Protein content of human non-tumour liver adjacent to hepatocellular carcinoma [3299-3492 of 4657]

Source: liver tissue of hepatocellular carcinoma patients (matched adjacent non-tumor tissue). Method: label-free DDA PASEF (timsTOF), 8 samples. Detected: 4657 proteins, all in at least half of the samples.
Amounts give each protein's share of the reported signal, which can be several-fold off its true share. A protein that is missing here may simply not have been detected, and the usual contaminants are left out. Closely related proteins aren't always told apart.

rank,symbol,name,abundance (ppm)
3299,LIMD1,LIM domain-containing protein 1,9.5
3300,DYNLT3,Dynein light chain Tctex-type 3,9.4
3301,GNAO1,Guanine nucleotide-binding protein G(o) subunit alpha,9.4
3302,PIN4,Peptidyl-prolyl cis-trans isomerase NIMA-interacting 4,9.4
3303,TMEM167A,Protein kish-A,9.4
3304,LRRC57,Leucine-rich repeat-containing protein 57,9.4
3305,ALOX5,Polyunsaturated fatty acid 5-lipoxygenase,9.4
3306,SETD3,Actin-histidine N-methyltransferase,9.4
3307,POTEE,POTE ankyrin domain family member E,9.4
3308,NHLRC3,NHL repeat-containing protein 3,9.3
3309,UBA5,Ubiquitin-like modifier-activating enzyme 5,9.3
3310,PLPP3,Phospholipid phosphatase 3,9.3
3311,HLA-DQA1,"HLA class II histocompatibility antigen, DQ alpha 1 chain",9.3
3312,AAK1,AP2-associated protein kinase 1,9.3
3313,SCAMP2,Secretory carrier-associated membrane protein 2,9.3
3314,CBX1,Chromobox protein homolog 1,9.3
3315,SSH3,Protein phosphatase Slingshot homolog 3,9.3
3316,SLC66A2,Solute carrier family 66 member 2,9.3
3317,MCAT,"Malonyl-CoA-acyl carrier protein transacylase, mitochondrial",9.2
3318,ABCB10,"ATP-binding cassette sub-family B member 10, mitochondrial",9.2
3319,DSC2,Desmocollin-2,9.2
3320,LTBP1,Latent-transforming growth factor beta-binding protein 1,9.2
3321,IGLV3-21,Immunoglobulin lambda variable 3-21,9.2
3322,TUBG1,Tubulin gamma-1 chain,9.2
3323,SYMPK,Symplekin,9.2
3324,SF3A2,Splicing factor 3A subunit 2,9.2
3325,ZNF326,DBIRD complex subunit ZNF326,9.2
3326,CASP7,Caspase-7,9.2
3327,RARRES2,Retinoic acid receptor responder protein 2,9.2
3328,RILP,Rab-interacting lysosomal protein,9.2
3329,NCSTN,Nicastrin,9.2
3330,MYD88,Myeloid differentiation primary response protein MyD88,9.2
3331,ATG4B,Cysteine protease ATG4B,9.2
3332,TPD52L1,Tumor protein D53,9.2
3333,MASP2,Mannan-binding lectin serine protease 2,9.1
3334,XPNPEP2,Xaa-Pro aminopeptidase 2,9.1
3335,ALG1,Chitobiosyldiphosphodolichol beta-mannosyltransferase,9.1
3336,OGA,Protein O-GlcNAcase,9.1
3337,GNG7,Guanine nucleotide-binding protein G(I)/G(S)/G(O) subunit gamma-7,9.1
3338,TAOK3,Serine/threonine-protein kinase TAO3,9.1
3339,ITGAL,Integrin alpha-L,9.1
3340,ABLIM3,Actin-binding LIM protein 3,9
3341,UBQLN2,Ubiquilin-2,9
3342,SERPINA7,Thyroxine-binding globulin,9
3343,AARSD1,Alanyl-tRNA editing protein Aarsd1,9
3344,ATP6V1F,V-type proton ATPase subunit F,9
3345,IFT27,Intraflagellar transport protein 27 homolog,9
3346,ANO10,Anoctamin-10,9
3347,PURB,Transcriptional regulator protein Pur-beta,9
3348,AGPAT5,1-acyl-sn-glycerol-3-phosphate acyltransferase epsilon,9
3349,PFN2,Profilin-2,8.9
3350,TSG101,Tumor susceptibility gene 101 protein,8.9
3351,EIPR1,EARP and GARP complex-interacting protein 1,8.9
3352,BPI,Bactericidal permeability-increasing protein,8.9
3353,VPS51,Vacuolar protein sorting-associated protein 51 homolog,8.9
3354,DNAJC10,DnaJ homolog subfamily C member 10,8.9
3355,ITGA2,Integrin alpha-2,8.9
3356,ASB9,Ankyrin repeat and SOCS box protein 9,8.8
3357,CENPV,Centromere protein V,8.8
3358,NUP85,Nuclear pore complex protein Nup85,8.8
3359,PDK2,"[Pyruvate dehydrogenase (acetyl-transferring)] kinase isozyme 2, mitochondrial",8.7
3360,PLP2,Proteolipid protein 2,8.7
3361,BASP1,Brain acid soluble protein 1,8.7
3362,OIT3,Oncoprotein-induced transcript 3 protein,8.7
3363,PEX5,Peroxisomal targeting signal 1 receptor,8.7
3364,ERGIC3,Endoplasmic reticulum-Golgi intermediate compartment protein 3,8.7
3365,THOC2,THO complex subunit 2,8.7
3366,RPL36AL,Ribosomal protein eL42-like,8.7
3367,LLGL2,LLGL scribble cell polarity complex component 2,8.7
3368,PLCG2,"1-phosphatidylinositol 4,5-bisphosphate phosphodiesterase gamma-2",8.7
3369,TMBIM1,Protein lifeguard 3,8.7
3370,CASP3,Caspase-3,8.7
3371,PPFIBP2,Liprin-beta-2,8.6
3372,NLRX1,NLR family member X1,8.6
3373,CTBS,Di-N-acetylchitobiase,8.6
3374,RTN4IP1,"NAD(P)H oxidoreductase RTN4IP1, mitochondrial",8.6
3375,TANC1,Protein TANC1,8.6
3376,FRK,Tyrosine-protein kinase FRK,8.6
3377,PLCD1,"1-phosphatidylinositol 4,5-bisphosphate phosphodiesterase delta-1",8.5
3378,GEMIN5,Gem-associated protein 5,8.5
3379,EMC7,Endoplasmic reticulum membrane protein complex subunit 7,8.5
3380,VCAN,Versican core protein,8.5
3381,CPB2,Carboxypeptidase B2,8.5
3382,BNIP1,Vesicle transport protein SEC20,8.5
3383,SLC25A42,Mitochondrial coenzyme A transporter SLC25A42,8.5
3384,TRIP12,E3 ubiquitin-protein ligase TRIP12,8.5
3385,EFEMP2,EGF-containing fibulin-like extracellular matrix protein 2,8.5
3386,LAD1,Ladinin-1,8.5
3387,AIDA,"Axin interactor, dorsalization-associated protein",8.4
3388,GBA1,Lysosomal acid glucosylceramidase,8.4
3389,CTNNBL1,Beta-catenin-like protein 1,8.4
3390,ABHD2,Monoacylglycerol lipase ABHD2,8.4
3391,FBXO2,F-box only protein 2,8.4
3392,CRYZL1,Quinone oxidoreductase-like protein 1,8.4
3393,ADA,Adenosine deaminase,8.4
3394,PIK3R4,Phosphoinositide 3-kinase regulatory subunit 4,8.4
3395,MRPL45,Large ribosomal subunit protein mL45,8.3
3396,KANK1,KN motif and ankyrin repeat domain-containing protein 1,8.3
3397,ILKAP,Integrin-linked kinase-associated serine/threonine phosphatase 2C,8.3
3398,TDO2,"Tryptophan 2,3-dioxygenase",8.3
3399,LPCAT2,Lysophosphatidylcholine acyltransferase 2,8.3
3400,TP53BP1,TP53-binding protein 1,8.3
3401,NPL,N-acetylneuraminate lyase,8.3
3402,DES,Desmin,8.3
3403,LDAH,Lipid droplet-associated hydrolase,8.3
3404,NMNAT1,Nicotinamide/nicotinic acid mononucleotide adenylyltransferase 1,8.3
3405,VPS28,Vacuolar protein sorting-associated protein 28 homolog,8.3
3406,PLBD2,Putative phospholipase B-like 2,8.3
3407,UBE2G1,Ubiquitin-conjugating enzyme E2 G1,8.3
3408,EFL1,Elongation factor-like GTPase 1,8.3
3409,RABGAP1,Rab GTPase-activating protein 1,8.3
3410,SIRT3,"NAD-dependent protein deacetylase sirtuin-3, mitochondrial",8.3
3411,DIO1,Type I iodothyronine deiodinase,8.2
3412,COPS7B,COP9 signalosome complex subunit 7b,8.2
3413,ABI3,ABI gene family member 3,8.2
3414,PFDN1,Prefoldin subunit 1,8.2
3415,NUDT4,Diphosphoinositol polyphosphate phosphohydrolase 2,8.2
3416,PRKACB,cAMP-dependent protein kinase catalytic subunit beta,8.2
3417,PTPRF,Receptor-type tyrosine-protein phosphatase F,8.2
3418,TMEM106B,Transmembrane protein 106B,8.2
3419,SMARCA4,SWI/SNF-related matrix-associated actin-dependent regulator of chromatin subfamily A member 4,8.2
3420,ZCCHC8,Zinc finger CCHC domain-containing protein 8,8.1
3421,PDF,"Peptide deformylase, mitochondrial",8.1
3422,AGO1,Protein argonaute-1,8.1
3423,EGLN1,Egl nine homolog 1,8.1
3424,INPP5D,"Phosphatidylinositol 3,4,5-trisphosphate 5-phosphatase 1",8.1
3425,FAM107B,Protein FAM107B,8.1
3426,TRAPPC3,Trafficking protein particle complex subunit 3,8.1
3427,VWA5A,von Willebrand factor A domain-containing protein 5A,8.1
3428,PPID,Peptidyl-prolyl cis-trans isomerase D,8.1
3429,MIOS,GATOR2 complex protein MIOS,8.1
3430,CD63,CD63 antigen,8.1
3431,ACAP2,"Arf-GAP with coiled-coil, ANK repeat and PH domain-containing protein 2",8
3432,P2RX4,P2X purinoceptor 4,8
3433,NMRK1,Nicotinamide riboside kinase 1,8
3434,RAB2B,Ras-related protein Rab-2B,8
3435,PDP1,"[Pyruvate dehydrogenase [acetyl-transferring]]-phosphatase 1, mitochondrial",8
3436,FNDC3B,Fibronectin type III domain-containing protein 3B,8
3437,THBS2,Thrombospondin-2,8
3438,LGALS8,Galectin-8,8
3439,NOP2,28S rRNA (cytosine(4447)-C(5))-methyltransferase,8
3440,CPN2,Carboxypeptidase N subunit 2,8
3441,SLC25A16,Solute carrier family 25 member 16,8
3442,PTPN9,Tyrosine-protein phosphatase non-receptor type 9,8
3443,OVCA2,Esterase OVCA2,8
3444,SRP19,Signal recognition particle 19 kDa protein,8
3445,NUP153,Nuclear pore complex protein Nup153,7.9
3446,CUTC,Copper homeostasis protein cutC homolog,7.9
3447,CCDC50,Coiled-coil domain-containing protein 50,7.9
3448,RCN3,Reticulocalbin-3,7.9
3449,TEX264,Testis-expressed protein 264,7.9
3450,GOLGA4,Golgin subfamily A member 4,7.9
3451,LSR,Lipolysis-stimulated lipoprotein receptor,7.9
3452,PDPR,"Pyruvate dehydrogenase phosphatase regulatory subunit, mitochondrial",7.9
3453,MOB4,MOB-like protein phocein,7.9
3454,GALNT1,Polypeptide N-acetylgalactosaminyltransferase 1,7.8
3455,PPM1B,Protein phosphatase 1B,7.8
3456,GBP4,Guanylate-binding protein 4,7.8
3457,PPAT,Amidophosphoribosyltransferase,7.8
3458,NUMB,Protein numb homolog,7.8
3459,ITSN2,Intersectin-2,7.8
3460,FAM8A1,Protein FAM8A1,7.8
3461,CBX5,Chromobox protein homolog 5,7.8
3462,CIAO2A,Cytosolic iron-sulfur assembly component 2A,7.8
3463,SNAPIN,SNARE-associated protein Snapin,7.8
3464,SGCD,Delta-sarcoglycan,7.8
3465,VCAM1,Vascular cell adhesion protein 1,7.7
3466,TBC1D13,TBC1 domain family member 13,7.7
3467,ARIH1,E3 ubiquitin-protein ligase ARIH1,7.7
3468,PEX16,Peroxisomal membrane protein PEX16,7.7
3469,DPAGT1,UDP-N-acetylglucosamine--dolichyl-phosphate N-acetylglucosaminephosphotransferase,7.7
3470,ATXN2L,Ataxin-2-like protein,7.7
3471,SH3KBP1,SH3 domain-containing kinase-binding protein 1,7.7
3472,MIPEP,Mitochondrial intermediate peptidase,7.7
3473,PF4,Platelet factor 4,7.7
3474,PPP1R11,E3 ubiquitin-protein ligase PPP1R11,7.7
3475,VPS33A,Vacuolar protein sorting-associated protein 33A,7.7
3476,METTL26,Methyltransferase-like 26,7.6
3477,ABHD12,Lysophosphatidylserine lipase ABHD12,7.6
3478,CFHR2,Complement factor H-related protein 2,7.6
3479,DDX42,ATP-dependent RNA helicase DDX42,7.6
3480,U2SURP,U2 snRNP-associated SURP motif-containing protein,7.6
3481,EXOC3,Exocyst complex component 3,7.6
3482,CAMK2G,Calcium/calmodulin-dependent protein kinase type II subunit gamma,7.6
3483,FEN1,Flap endonuclease 1,7.6
3484,ARHGAP25,Rho GTPase-activating protein 25,7.6
3485,NUDCD1,NudC domain-containing protein 1,7.6
3486,QSOX1,Sulfhydryl oxidase 1,7.6
3487,ETFRF1,Electron transfer flavoprotein regulatory factor 1,7.6
3488,GM2A,Ganglioside GM2 activator,7.6
3489,CES3,Carboxylesterase 3,7.6
3490,ALG8,"Dolichyl pyrophosphate Glc1Man9GlcNAc2 alpha-1,3-glucosyltransferase",7.5
3491,PPME1,Protein phosphatase methylesterase 1,7.5
3492,WBP2,WW domain-binding protein 2,7.5